XP_003135523.1 (biglycan isoform X2) in Sus scrofa

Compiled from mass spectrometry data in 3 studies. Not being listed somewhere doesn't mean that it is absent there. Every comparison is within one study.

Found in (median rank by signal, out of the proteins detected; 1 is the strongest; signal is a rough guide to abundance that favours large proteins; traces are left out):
- maxillary alveolar bone [rank 30 of 430 (1 study)]
- mandibular alveolar bone [rank 43 of 400 (1 study)]
- biceps femoris muscle [rank 180 of 910 (1 study)]
- skeletal muscle (upper arm) [rank 290 of 1600 (1 study)]
- skeletal muscle (thigh) [rank 360 of 1700 (1 study)]
- skeletal muscle [rank 420 of 1800 (2 studies, 200 to 630)]
- triceps brachii muscle [rank 620 of 950 (1 study)]